== Neurospora crassa ehd3 – Small ribosomal subunit protein mS47 ==

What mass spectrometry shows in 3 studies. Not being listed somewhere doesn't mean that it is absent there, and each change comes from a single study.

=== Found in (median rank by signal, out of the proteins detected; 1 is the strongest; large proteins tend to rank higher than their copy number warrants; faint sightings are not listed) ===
• mycelium; #360 of 3600 (1 study)
• conidia; #460 of 3600 (1 study)
• cultured cells; #520 of 3200 (2 studies, 350 to 690)